CCT2 – Uncharacterized protein in Cavia porcellus

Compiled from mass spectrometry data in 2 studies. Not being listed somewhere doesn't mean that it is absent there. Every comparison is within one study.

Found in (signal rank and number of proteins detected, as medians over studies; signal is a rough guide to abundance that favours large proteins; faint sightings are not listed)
* retina — #170 of 6600 (1 study)
* sclera — #210 of 6100 (1 study)
* choroid — #270 of 6700 (1 study)
* cochlea — #350 of 1300 (1 study)